Title: EPHX2 (AB hydrolase-1 domain-containing protein), Felis catus [A0ABI7ZL20]

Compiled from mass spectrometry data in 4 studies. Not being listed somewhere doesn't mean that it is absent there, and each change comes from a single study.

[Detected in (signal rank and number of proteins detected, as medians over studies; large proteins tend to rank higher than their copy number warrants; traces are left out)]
* renal cortex; rank 240 of 2600 (1 study)
* renal medulla; rank 410 of 2400 (1 study)
* oocytes; rank 600 of 3200 (1 study)
* blood serum; rank 1100 of 1600 (1 study)
* skeletal muscle; rank 1400 of 2100 (1 study)